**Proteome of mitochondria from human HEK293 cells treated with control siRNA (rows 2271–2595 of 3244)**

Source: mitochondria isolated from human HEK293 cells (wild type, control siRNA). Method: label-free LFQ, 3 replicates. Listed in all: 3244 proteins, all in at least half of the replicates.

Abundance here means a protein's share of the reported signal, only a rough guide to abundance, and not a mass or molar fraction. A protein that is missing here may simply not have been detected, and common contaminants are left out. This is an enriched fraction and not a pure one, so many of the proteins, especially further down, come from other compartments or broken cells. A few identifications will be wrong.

| rank | gene | name | abundance (ppm) | seen in |
| --- | --- | --- | --- | --- |
| 2271 | METTL8 | tRNA N(3)-cytidine methyltransferase METTL8, mitochondrial | 24 | 3/3 |
| 2272 | DERL1 | Derlin-1 | 24 | 3/3 |
| 2273 | AGA | N(4)-(beta-N-acetylglucosaminyl)-L-asparaginase | 24 | 3/3 |
| 2274 | ADAMTS1 | A disintegrin and metalloproteinase with thrombospondin motifs 1 | 24 | 3/3 |
| 2275 | PSMB2 | Proteasome subunit beta type-2 | 24 | 3/3 |
| 2276 | SEL1L | Protein sel-1 homolog 1 | 24 | 3/3 |
| 2277 | MRPS18C | Small ribosomal subunit protein bS18m | 24 | 2/3 |
| 2278 | MTRES1 | Mitochondrial transcription rescue factor 1 | 24 | 3/3 |
| 2279 | COPB1 | Coatomer subunit beta | 24 | 3/3 |
| 2280 | NOLC1 | Nucleolar and coiled-body phosphoprotein 1 | 23 | 3/3 |
| 2281 | GDE1 | Glycerophosphodiester phosphodiesterase 1 | 23 | 3/3 |
| 2282 | NAA15 | N-alpha-acetyltransferase 15, NatA auxiliary subunit | 23 | 3/3 |
| 2283 | SLC38A9 | Neutral amino acid transporter 9 | 23 | 2/3 |
| 2284 | BTF3L4 | Transcription factor BTF3 homolog 4 | 23 | 3/3 |
| 2285 | SSRP1 | FACT complex subunit SSRP1 | 23 | 3/3 |
| 2286 | SERINC1 | Serine incorporator 1 | 23 | 3/3 |
| 2287 | DPY19L3 | Protein C-mannosyl-transferase DPY19L3 | 23 | 3/3 |
| 2288 | SEC16A | Protein transport protein Sec16A | 23 | 3/3 |
| 2289 | EXOC2 | Exocyst complex component 2 | 23 | 3/3 |
| 2290 | PRKCD | Protein kinase C delta type | 23 | 3/3 |
| 2291 | B3GALT6 | Beta-1,3-galactosyltransferase 6 | 23 | 3/3 |
| 2292 | SPECC1 | Cytospin-B | 23 | 3/3 |
| 2293 | PRKCI | Protein kinase C iota type | 23 | 3/3 |
| 2294 | EXOC1 | Exocyst complex component 1 | 23 | 3/3 |
| 2295 | MEGF8 | Multiple epidermal growth factor-like domains protein 8 | 23 | 3/3 |
| 2296 | SF3B5 | Splicing factor 3B subunit 5 | 23 | 3/3 |
| 2297 | EHHADH | Peroxisomal bifunctional enzyme | 23 | 3/3 |
| 2298 | TES | Testin | 23 | 3/3 |
| 2299 | STAM | Signal transducing adapter molecule 1 | 23 | 3/3 |
| 2300 | TMEM126B | Complex I assembly factor TMEM126B, mitochondrial | 23 | 3/3 |
| 2301 | STRN4 | Striatin-4 | 23 | 3/3 |
| 2302 | SMDT1 | Essential MCU regulator, mitochondrial | 23 | 3/3 |
| 2303 | SNRPF | Small nuclear ribonucleoprotein F | 23 | 3/3 |
| 2304 | NUTF2 | Nuclear transport factor 2 | 22 | 3/3 |
| 2305 | VBP1 | Prefoldin subunit 3 | 22 | 3/3 |
| 2306 | ANK2 | Ankyrin-2 | 22 | 3/3 |
| 2307 | DHX15 | ATP-dependent RNA helicase DHX15 | 22 | 3/3 |
| 2308 | PNN | Pinin | 22 | 3/3 |
| 2309 | PLD6 | Mitochondrial cardiolipin hydrolase | 22 | 3/3 |
| 2310 | MTHFS | 5-formyltetrahydrofolate cyclo-ligase | 22 | 2/3 |
| 2311 | CDKN2A/CDKN2B | Cyclin-dependent kinase inhibitor 2A | 22 | 3/3 |
| 2312 | MPC1 | Mitochondrial pyruvate carrier 1 | 22 | 3/3 |
| 2313 | GEMIN5 | Gem-associated protein 5 | 22 | 3/3 |
| 2314 | ULBP3 | UL16-binding protein 3 | 22 | 3/3 |
| 2315 | PSMB4 | Proteasome subunit beta type-4 | 22 | 3/3 |
| 2316 | HDGF | Hepatoma-derived growth factor | 22 | 3/3 |
| 2317 | ATP1A3 | Sodium/potassium-transporting ATPase subunit alpha-3 | 22 | 3/3 |
| 2318 | LIN7A | Protein lin-7 homolog A | 22 | 3/3 |
| 2319 | CALCOCO2 | Calcium-binding and coiled-coil domain-containing protein 2 | 22 | 3/3 |
| 2320 | NEU1 | Sialidase-1 | 22 | 3/3 |
| 2321 | HSPA14 | Heat shock 70 kDa protein 14 | 22 | 3/3 |
| 2322 | RSU1 | Ras suppressor protein 1 | 22 | 3/3 |
| 2323 | TATDN1 | Deoxyribonuclease TATDN1 | 22 | 3/3 |
| 2324 | PFDN2 | Prefoldin subunit 2 | 22 | 3/3 |
| 2325 | EFNB2 | Ephrin-B2 | 22 | 3/3 |
| 2326 | TWF1 | Twinfilin-1 | 22 | 3/3 |
| 2327 | PRKAR1A | cAMP-dependent protein kinase type I-alpha regulatory subunit | 22 | 3/3 |
| 2328 | TWF2 | Twinfilin-2 | 22 | 3/3 |
| 2329 | GNAI1 | Guanine nucleotide-binding protein G(i) subunit alpha-1 | 22 | 3/3 |
| 2330 | VKORC1 | Vitamin K epoxide reductase complex subunit 1 | 22 | 3/3 |
| 2331 | NGRN | Neugrin | 22 | 3/3 |
| 2332 | SEPTIN6 | Septin-6 | 22 | 3/3 |
| 2333 | CHCHD10 | Coiled-coil-helix-coiled-coil-helix domain-containing protein 10, mitochondrial | 22 | 2/3 |
| 2334 | CSTF2 | Cleavage stimulation factor subunit 2 | 22 | 3/3 |
| 2335 | LTV1 | Protein LTV1 homolog | 22 | 3/3 |
| 2336 | GGCX | Vitamin K-dependent gamma-carboxylase | 22 | 3/3 |
| 2337 | MYL6B | Myosin light chain 6B | 22 | 3/3 |
| 2338 | PUSL1 | tRNA pseudouridine synthase-like 1 | 22 | 3/3 |
| 2339 | USP7 | Ubiquitin carboxyl-terminal hydrolase 7 | 22 | 3/3 |
| 2340 | NUP160 | Nuclear pore complex protein Nup160 | 21 | 3/3 |
| 2341 | CLN5 | Bis(monoacylglycero)phosphate synthase CLN5 | 21 | 3/3 |
| 2342 | CCDC90B | Coiled-coil domain-containing protein 90B, mitochondrial | 21 | 3/3 |
| 2343 | NBAS | NBAS subunit of NRZ tethering complex | 21 | 3/3 |
| 2344 | OS9 | Protein OS-9 | 21 | 3/3 |
| 2345 | CUL1 | Cullin-1 | 21 | 3/3 |
| 2346 | ERGIC1 | Endoplasmic reticulum-Golgi intermediate compartment protein 1 | 21 | 3/3 |
| 2347 | ERH | Enhancer of rudimentary homolog | 21 | 3/3 |
| 2348 | CHMP6 | Charged multivesicular body protein 6 | 21 | 3/3 |
| 2349 | NUMB | Protein numb homolog | 21 | 3/3 |
| 2350 | FYN | Tyrosine-protein kinase Fyn | 21 | 3/3 |
| 2351 | TMEM160 | Transmembrane protein 160 | 21 | 3/3 |
| 2352 | TENM3 | Teneurin-3 | 21 | 3/3 |
| 2353 | MMGT1 | ER membrane protein complex subunit 5 | 21 | 3/3 |
| 2354 | SF3B3 | Splicing factor 3B subunit 3 | 21 | 3/3 |
| 2355 | MSMO1 | Methylsterol monooxygenase 1 | 21 | 2/3 |
| 2356 | EMB | Embigin | 21 | 3/3 |
| 2357 | AP1M1 | AP-1 complex subunit mu-1 | 21 | 3/3 |
| 2358 | CPNE3 | Copine-3 | 21 | 3/3 |
| 2359 | ARPC1B | Actin-related protein 2/3 complex subunit 1B | 21 | 3/3 |
| 2360 | TRIM25 | E3 ubiquitin/ISG15 ligase TRIM25 | 21 | 3/3 |
| 2361 | UACA | Uveal autoantigen with coiled-coil domains and ankyrin repeats | 21 | 3/3 |
| 2362 | LONP2 | Lon protease homolog 2, peroxisomal | 21 | 3/3 |
| 2363 | HSPA4L | Heat shock 70 kDa protein 4L | 21 | 3/3 |
| 2364 | MOV10 | Helicase MOV-10 | 21 | 3/3 |
| 2365 | TMOD3 | Tropomodulin-3 | 21 | 3/3 |
| 2366 | MDC1 | Mediator of DNA damage checkpoint protein 1 | 21 | 3/3 |
| 2367 | TRIP13 | Pachytene checkpoint protein 2 homolog | 21 | 3/3 |
| 2368 | SRA1 | Steroid receptor RNA activator 1 | 21 | 3/3 |
| 2369 | RFC4 | Replication factor C subunit 4 | 21 | 3/3 |
| 2370 | ATP6V1D | V-type proton ATPase subunit D | 21 | 3/3 |
| 2371 | TRMT61B | tRNA (adenine(58)-N(1))-methyltransferase, mitochondrial | 21 | 3/3 |
| 2372 | STARD7 | StAR-related lipid transfer protein 7, mitochondrial | 21 | 3/3 |
| 2373 | PSMD7 | 26S proteasome non-ATPase regulatory subunit 7 | 21 | 3/3 |
| 2374 | SNAP47 | Synaptosomal-associated protein 47 | 21 | 3/3 |
| 2375 | REPS1 | RalBP1-associated Eps domain-containing protein 1 | 21 | 3/3 |
| 2376 | ISOC1 | Isochorismatase domain-containing protein 1 | 20 | 3/3 |
| 2377 | MCM4 | DNA replication licensing factor MCM4 | 20 | 3/3 |
| 2378 | MET | Hepatocyte growth factor receptor | 20 | 3/3 |
| 2379 | VPS4A | Vacuolar protein sorting-associated protein 4A | 20 | 3/3 |
| 2380 | COPE | Coatomer subunit epsilon | 20 | 3/3 |
| 2381 | SNX6 | Sorting nexin-6 | 20 | 3/3 |
| 2382 | XPNPEP1 | Xaa-Pro aminopeptidase 1 | 20 | 3/3 |
| 2383 | SRP68 | Signal recognition particle subunit SRP68 | 20 | 3/3 |
| 2384 | TRIT1 | tRNA dimethylallyltransferase | 20 | 3/3 |
| 2385 | LPCAT3 | Lysophospholipid acyltransferase 5 | 20 | 3/3 |
| 2386 | EXOC6 | Exocyst complex component 6 | 20 | 3/3 |
| 2387 | SLC6A15 | Sodium-dependent neutral amino acid transporter B(0)AT2 | 20 | 3/3 |
| 2388 | ADAM15 | Disintegrin and metalloproteinase domain-containing protein 15 | 20 | 3/3 |
| 2389 | GTF2F2 | General transcription factor IIF subunit 2 | 20 | 3/3 |
| 2390 | PYGL | Glycogen phosphorylase, liver form | 20 | 3/3 |
| 2391 | NMT1 | Glycylpeptide N-tetradecanoyltransferase 1 | 20 | 3/3 |
| 2392 | PODXL2 | Podocalyxin-like protein 2 | 20 | 3/3 |
| 2393 | GLMP | Glycosylated lysosomal membrane protein | 20 | 3/3 |
| 2394 | CDC5L | Cell division cycle 5-like protein | 20 | 3/3 |
| 2395 | SRSF1 | Serine/arginine-rich splicing factor 1 | 20 | 3/3 |
| 2396 | YTHDF2 | YTH domain-containing family protein 2 | 20 | 3/3 |
| 2397 | LUC7L | Putative RNA-binding protein Luc7-like 1 | 20 | 3/3 |
| 2398 | LRRC8D | Volume-regulated anion channel subunit LRRC8D | 20 | 3/3 |
| 2399 | ACAD10 | Acyl-CoA dehydrogenase family member 10 | 20 | 3/3 |
| 2400 | ITM2C | Integral membrane protein 2C | 20 | 3/3 |
| 2401 | NDFIP2 | NEDD4 family-interacting protein 2 | 20 | 3/3 |
| 2402 | TOP2B | DNA topoisomerase 2-beta | 20 | 3/3 |
| 2403 | G6PD | Glucose-6-phosphate 1-dehydrogenase | 20 | 3/3 |
| 2404 | XRCC1 | DNA repair protein XRCC1 | 20 | 3/3 |
| 2405 | VPS33B | Vacuolar protein sorting-associated protein 33B | 20 | 3/3 |
| 2406 | SLC39A6 | Zinc transporter ZIP6 | 20 | 3/3 |
| 2407 | CAST | Calpastatin | 20 | 3/3 |
| 2408 | VPS45 | Vacuolar protein sorting-associated protein 45 | 20 | 3/3 |
| 2409 | LDLR | Low-density lipoprotein receptor | 20 | 2/3 |
| 2410 | TMT1B | Thiol S-methyltransferase TMT1B | 20 | 3/3 |
| 2411 | MAP1LC3B/MAP1LC3B2/MAP1LC3A | Microtubule-associated protein 1 light chain 3 beta | 20 | 2/3 |
| 2412 | ZNF326 | DBIRD complex subunit ZNF326 | 20 | 3/3 |
| 2413 | CNN2 | Calponin-2 | 20 | 3/3 |
| 2414 | GABARAPL2 | Gamma-aminobutyric acid receptor-associated protein-like 2 | 19 | 3/3 |
| 2415 | THOC2 | THO complex subunit 2 | 19 | 3/3 |
| 2416 | MSI2 | RNA-binding protein Musashi homolog 2 | 19 | 3/3 |
| 2417 | NT5C | 5'(3')-deoxyribonucleotidase, cytosolic type | 19 | 3/3 |
| 2418 | GLIPR2 | Golgi-associated plant pathogenesis-related protein 1 | 19 | 3/3 |
| 2419 | CPNE8 | Copine-8 | 19 | 3/3 |
| 2420 | TTLL12 | Tubulin--tyrosine ligase-like protein 12 | 19 | 3/3 |
| 2421 | SLC17A5 | Sialin | 19 | 3/3 |
| 2422 | LRRC40 | Leucine-rich repeat-containing protein 40 | 19 | 3/3 |
| 2423 | AMOT | Angiomotin | 19 | 3/3 |
| 2424 | UBE2K | Ubiquitin-conjugating enzyme E2 K | 19 | 3/3 |
| 2425 | MBOAT7 | Membrane-bound acylglycerophosphatidylinositol O-acyltransferase MBOAT7 | 19 | 3/3 |
| 2426 | NUDT1 | Oxidized purine nucleoside triphosphate hydrolase | 19 | 3/3 |
| 2427 | VANGL1 | Vang-like protein 1 | 19 | 3/3 |
| 2428 | PSMA6 | Proteasome subunit alpha type-6 | 19 | 3/3 |
| 2429 | RPS23 | Small ribosomal subunit protein uS12 | 19 | 3/3 |
| 2430 | RAB1B/RAB1C | Ras-related protein Rab-1B | 19 | 3/3 |
| 2431 | WASHC5 | WASH complex subunit 5 | 19 | 3/3 |
| 2432 | MTG2 | Mitochondrial ribosome-associated GTPase 2 | 19 | 3/3 |
| 2433 | DYNLL1 | Dynein light chain 1, cytoplasmic | 19 | 3/3 |
| 2434 | PSMF1 | Proteasome inhibitor PI31 subunit | 19 | 3/3 |
| 2435 | NUP43 | Nucleoporin Nup43 | 19 | 3/3 |
| 2436 | HGS | Hepatocyte growth factor-regulated tyrosine kinase substrate | 19 | 3/3 |
| 2437 | INA | Alpha-internexin | 19 | 3/3 |
| 2438 | C3orf33 | Protein C3orf33 | 19 | 3/3 |
| 2439 | SLC15A4 | Solute carrier family 15 member 4 | 19 | 3/3 |
| 2440 | BLOC1S2 | Biogenesis of lysosome-related organelles complex 1 subunit 2 | 19 | 3/3 |
| 2441 | CHCHD7 | Coiled-coil-helix-coiled-coil-helix domain-containing protein 7 | 19 | 3/3 |
| 2442 | NEO1 | Neogenin | 19 | 3/3 |
| 2443 | CNDP2 | Cytosolic non-specific dipeptidase | 19 | 3/3 |
| 2444 | NIF3L1 | NIF3-like protein 1 | 19 | 3/3 |
| 2445 | RBM39 | RNA-binding protein 39 | 19 | 3/3 |
| 2446 | RPA3 | Replication protein A 14 kDa subunit | 19 | 3/3 |
| 2447 | USP5 | Ubiquitin carboxyl-terminal hydrolase 5 | 19 | 3/3 |
| 2448 | SAR1A | Small COPII coat GTPase SAR1A | 19 | 3/3 |
| 2449 | MCM6 | DNA replication licensing factor MCM6 | 19 | 3/3 |
| 2450 | CAPNS1 | Calpain small subunit 1 | 18 | 3/3 |
| 2451 | TIPRL | TIP41-like protein | 18 | 3/3 |
| 2452 | SH3BP4 | SH3 domain-binding protein 4 | 18 | 3/3 |
| 2453 | SHC1 | SHC-transforming protein 1 | 18 | 3/3 |
| 2454 | RRM1 | Ribonucleoside-diphosphate reductase large subunit | 18 | 3/3 |
| 2455 | SLC25A29 | Mitochondrial basic amino acids transporter | 18 | 3/3 |
| 2456 | STK24 | Serine/threonine-protein kinase 24 | 18 | 3/3 |
| 2457 | VPS28 | Vacuolar protein sorting-associated protein 28 homolog | 18 | 3/3 |
| 2458 | WARS1 | Tryptophan--tRNA ligase, cytoplasmic | 18 | 3/3 |
| 2459 | EIF2AK2 | Interferon-induced, double-stranded RNA-activated protein kinase | 18 | 3/3 |
| 2460 | ABCA3 | Phospholipid-transporting ATPase ABCA3 | 18 | 3/3 |
| 2461 | PAK4 | Serine/threonine-protein kinase PAK 4 | 18 | 3/3 |
| 2462 | SRSF9 | Serine/arginine-rich splicing factor 9 | 18 | 3/3 |
| 2463 | CD109 | CD109 antigen | 18 | 3/3 |
| 2464 | PRPF6 | Pre-mRNA-processing factor 6 | 18 | 3/3 |
| 2465 | GFPT1 | Glutamine--fructose-6-phosphate aminotransferase [isomerizing] 1 | 18 | 3/3 |
| 2466 | PCBD1 | Pterin-4-alpha-carbinolamine dehydratase | 18 | 3/3 |
| 2467 | CST3 | Cystatin-C | 18 | 3/3 |
| 2468 | SMAP2 | Stromal membrane-associated protein 2 | 18 | 3/3 |
| 2469 | MRPL30 | Large ribosomal subunit protein uL30m | 18 | 3/3 |
| 2470 | B3GAT3 | Galactosylgalactosylxylosylprotein 3-beta-glucuronosyltransferase 3 | 18 | 3/3 |
| 2471 | NAP1L4 | Nucleosome assembly protein 1-like 4 | 18 | 3/3 |
| 2472 | API5 | Apoptosis inhibitor 5 | 18 | 3/3 |
| 2473 | RAVER1 | Ribonucleoprotein PTB-binding 1 | 18 | 3/3 |
| 2474 | COL18A1 | Collagen alpha-1(XVIII) chain | 18 | 3/3 |
| 2475 | TM2D3 | TM2 domain-containing protein 3 | 18 | 3/3 |
| 2476 | GLUL | Glutamine synthetase | 18 | 3/3 |
| 2477 | PFDN1 | Prefoldin subunit 1 | 18 | 3/3 |
| 2478 | BAZ1B | Tyrosine-protein kinase BAZ1B | 18 | 3/3 |
| 2479 | EXOC5 | Exocyst complex component 5 | 18 | 3/3 |
| 2480 | BRD3 | Bromodomain-containing protein 3 | 18 | 3/3 |
| 2481 | TVP23C/TVP23B | Golgi apparatus membrane protein TVP23 homolog C | 18 | 3/3 |
| 2482 | TMEM38B | Trimeric intracellular cation channel type B | 18 | 3/3 |
| 2483 | MAP4K4 | Mitogen-activated protein kinase kinase kinase kinase 4 | 18 | 3/3 |
| 2484 | CYRIB | CYFIP-related Rac1 interactor B | 18 | 3/3 |
| 2485 | CAMLG | Guided entry of tail-anchored proteins factor CAMLG | 18 | 3/3 |
| 2486 | RPA1 | Replication protein A 70 kDa DNA-binding subunit | 18 | 3/3 |
| 2487 | NOP56 | Nucleolar protein 56 | 18 | 3/3 |
| 2488 | COL6A1 | Collagen alpha-1(VI) chain | 18 | 3/3 |
| 2489 | HCFC1 | Host cell factor 1 | 18 | 3/3 |
| 2490 | CIBAR1 | CBY1-interacting BAR domain-containing protein 1 | 17 | 3/3 |
| 2491 | AP3S1 | AP-3 complex subunit sigma-1 | 17 | 3/3 |
| 2492 | JAK1 | Tyrosine-protein kinase JAK1 | 17 | 3/3 |
| 2493 | GPAT4 | Glycerol-3-phosphate acyltransferase 4 | 17 | 3/3 |
| 2494 | TMEM97 | Sigma intracellular receptor 2 | 17 | 3/3 |
| 2495 | GLRX2 | Glutaredoxin-2, mitochondrial | 17 | 3/3 |
| 2496 | RAB22A | Ras-related protein Rab-22A | 17 | 3/3 |
| 2497 | SNU13 | NHP2-like protein 1 | 17 | 3/3 |
| 2498 | RSPRY1 | RING finger and SPRY domain-containing protein 1 | 17 | 3/3 |
| 2499 | MGARP | Protein MGARP | 17 | 3/3 |
| 2500 | GLE1 | mRNA export factor GLE1 | 17 | 3/3 |
| 2501 | MRPL52 | Large ribosomal subunit protein mL52 | 17 | 3/3 |
| 2502 | SRP14 | Signal recognition particle 14 kDa protein | 17 | 2/3 |
| 2503 | AFG1L | AFG1-like ATPase | 17 | 3/3 |
| 2504 | SVIP | Small VCP/p97-interacting protein | 17 | 3/3 |
| 2505 | SIRT3 | NAD-dependent protein deacetylase sirtuin-3, mitochondrial | 17 | 3/3 |
| 2506 | ABI2 | Abl interactor 2 | 17 | 3/3 |
| 2507 | SEC24A | Protein transport protein Sec24A | 17 | 3/3 |
| 2508 | PSMA3 | Proteasome subunit alpha type-3 | 17 | 3/3 |
| 2509 | STEAP3 | Metalloreductase STEAP3 | 17 | 3/3 |
| 2510 | CLCN7 | H(+)/Cl(-) exchange transporter 7 | 17 | 3/3 |
| 2511 | PLA2G15 | Lysosomal phospholipase A and acyltransferase | 17 | 3/3 |
| 2512 | EPN1 | Epsin-1 | 17 | 3/3 |
| 2513 | SHKBP1 | SH3KBP1-binding protein 1 | 17 | 3/3 |
| 2514 | SPAG9 | C-Jun-amino-terminal kinase-interacting protein 4 | 17 | 3/3 |
| 2515 | RABL3 | Rab-like protein 3 | 17 | 3/3 |
| 2516 | TWSG1 | Twisted gastrulation protein homolog 1 | 17 | 3/3 |
| 2517 | MTREX | Exosome RNA helicase MTR4 | 17 | 2/3 |
| 2518 | RECQL | ATP-dependent DNA helicase Q1 | 17 | 3/3 |
| 2519 | VPS33A | Vacuolar protein sorting-associated protein 33A | 17 | 3/3 |
| 2520 | LAMA5 | Laminin subunit alpha-5 | 17 | 3/3 |
| 2521 | TP53BP2 | Apoptosis-stimulating of p53 protein 2 | 17 | 3/3 |
| 2522 | STK10 | Serine/threonine-protein kinase 10 | 17 | 3/3 |
| 2523 | RPS6KA3 | Ribosomal protein S6 kinase alpha-3 | 17 | 3/3 |
| 2524 | CIAPIN1 | Anamorsin | 17 | 3/3 |
| 2525 | SNX9 | Sorting nexin-9 | 17 | 3/3 |
| 2526 | PRXL2A | Peroxiredoxin-like 2A | 17 | 3/3 |
| 2527 | EDIL3 | EGF-like repeat and discoidin I-like domain-containing protein 3 | 17 | 3/3 |
| 2528 | TXNL1 | Thioredoxin-like protein 1 | 17 | 3/3 |
| 2529 | OSBPL1A | Oxysterol-binding protein-related protein 1 | 17 | 3/3 |
| 2530 | PSPC1 | Paraspeckle component 1 | 17 | 3/3 |
| 2531 | SLC18B1 | MFS-type transporter SLC18B1 | 17 | 3/3 |
| 2532 | PSMD12 | 26S proteasome non-ATPase regulatory subunit 12 | 16 | 3/3 |
| 2533 | EPHB4 | Ephrin type-B receptor 4 | 16 | 3/3 |
| 2534 | GSTZ1 | Maleylacetoacetate isomerase | 16 | 3/3 |
| 2535 | PSME1 | Proteasome activator complex subunit 1 | 16 | 3/3 |
| 2536 | ITPRID2 | Protein ITPRID2 | 16 | 3/3 |
| 2537 | SCAF4 | SR-related and CTD-associated factor 4 | 16 | 3/3 |
| 2538 | RETSAT | All-trans-retinol 13,14-reductase | 16 | 3/3 |
| 2539 | TM7SF3 | Transmembrane 7 superfamily member 3 | 16 | 3/3 |
| 2540 | ISCA2 | Iron-sulfur cluster assembly 2 homolog, mitochondrial | 16 | 2/3 |
| 2541 | MCTS1 | Malignant T-cell-amplified sequence 1 | 16 | 3/3 |
| 2542 | NAA25 | N-alpha-acetyltransferase 25, NatB auxiliary subunit | 16 | 3/3 |
| 2543 | IGF2BP2 | Insulin-like growth factor 2 mRNA-binding protein 2 | 16 | 3/3 |
| 2544 | CNOT3 | CCR4-NOT transcription complex subunit 3 | 16 | 3/3 |
| 2545 | ECPAS | Proteasome adapter and scaffold protein ECM29 | 16 | 3/3 |
| 2546 | AURKB | Aurora kinase B | 16 | 3/3 |
| 2547 | ARFGAP1 | ADP-ribosylation factor GTPase-activating protein 1 | 16 | 3/3 |
| 2548 | METAP1D | Methionine aminopeptidase 1D, mitochondrial | 16 | 3/3 |
| 2549 | PPP1R9B | Neurabin-2 | 16 | 3/3 |
| 2550 | SRP54 | Signal recognition particle subunit SRP54 | 16 | 3/3 |
| 2551 | PNMA2 | Paraneoplastic antigen Ma2 | 16 | 2/3 |
| 2552 | HUWE1 | E3 ubiquitin-protein ligase HUWE1 | 16 | 3/3 |
| 2553 | FAM20B | Glycosaminoglycan xylosylkinase | 16 | 3/3 |
| 2554 | ADAR | Double-stranded RNA-specific adenosine deaminase | 16 | 3/3 |
| 2555 | SEPHS1 | Selenide, water dikinase 1 | 16 | 3/3 |
| 2556 | RAB12 | Ras-related protein Rab-12 | 16 | 3/3 |
| 2557 | CLU | Clusterin | 16 | 3/3 |
| 2558 | PDP2 | [Pyruvate dehydrogenase [acetyl-transferring]]-phosphatase 2, mitochondrial | 16 | 3/3 |
| 2559 | MRM2 | rRNA methyltransferase 2, mitochondrial | 16 | 3/3 |
| 2560 | LIAS | Lipoyl synthase, mitochondrial | 16 | 3/3 |
| 2561 | PALS1 | Protein PALS1 | 16 | 2/3 |
| 2562 | PIK3R2 | Phosphatidylinositol 3-kinase regulatory subunit beta | 16 | 3/3 |
| 2563 | RCE1 | CAAX prenyl protease 2 | 16 | 2/3 |
| 2564 | ST7 | Suppressor of tumorigenicity 7 protein | 16 | 3/3 |
| 2565 | TOP3A | DNA topoisomerase 3-alpha | 16 | 3/3 |
| 2566 | DDB1 | DNA damage-binding protein 1 | 16 | 3/3 |
| 2567 | LRRC57 | Leucine-rich repeat-containing protein 57 | 16 | 3/3 |
| 2568 | HERC2 | E3 ubiquitin-protein ligase HERC2 | 16 | 3/3 |
| 2569 | QDPR | Dihydropteridine reductase | 16 | 3/3 |
| 2570 | MPV17L2 | Mpv17-like protein 2 | 16 | 3/3 |
| 2571 | PSTPIP2 | Proline-serine-threonine phosphatase-interacting protein 2 | 16 | 3/3 |
| 2572 | STOM | Stomatin | 16 | 3/3 |
| 2573 | ACAD8 | Isobutyryl-CoA dehydrogenase, mitochondrial | 16 | 3/3 |
| 2574 | FAM98A | Protein FAM98A | 16 | 3/3 |
| 2575 | PSEN2 | Presenilin-2 | 16 | 3/3 |
| 2576 | ABCB11 | Bile salt export pump | 15 | 2/3 |
| 2577 | AK1 | Adenylate kinase isoenzyme 1 | 15 | 3/3 |
| 2578 | HMGCS1 | Hydroxymethylglutaryl-CoA synthase, cytoplasmic | 15 | 2/3 |
| 2579 | NEDD8 | Ubiquitin-like protein NEDD8 | 15 | 3/3 |
| 2580 | TRA2B | Transformer-2 protein homolog beta | 15 | 3/3 |
| 2581 | AIP | AH receptor-interacting protein | 15 | 3/3 |
| 2582 | CLASP1 | CLIP-associating protein 1 | 15 | 3/3 |
| 2583 | DNAJC30 | DnaJ homolog subfamily C member 30, mitochondrial | 15 | 3/3 |
| 2584 | MAN1B1 | Endoplasmic reticulum mannosyl-oligosaccharide 1,2-alpha-mannosidase | 15 | 3/3 |
| 2585 | SYAP1 | Synapse-associated protein 1 | 15 | 3/3 |
| 2586 | PAFAH1B3 | Platelet-activating factor acetylhydrolase IB subunit alpha1 | 15 | 3/3 |
| 2587 | TRMT1 | tRNA (guanine(26)-N(2))-dimethyltransferase | 15 | 3/3 |
| 2588 | RNF149 | E3 ubiquitin-protein ligase RNF149 | 15 | 3/3 |
| 2589 | RSAD1 | Radical S-adenosyl methionine domain-containing protein 1, mitochondrial | 15 | 3/3 |
| 2590 | CACNA2D1 | Voltage-dependent calcium channel subunit alpha-2/delta-1 | 15 | 3/3 |
| 2591 | DNAJC2 | DnaJ homolog subfamily C member 2 | 15 | 3/3 |
| 2592 | SUN2 | SUN domain-containing protein 2 | 15 | 3/3 |
| 2593 | MOB4 | MOB-like protein phocein | 15 | 3/3 |
| 2594 | SDC2 | Syndecan-2 | 15 | 2/3 |
| 2595 | FKBP14 | Peptidyl-prolyl cis-trans isomerase FKBP14 | 15 | 3/3 |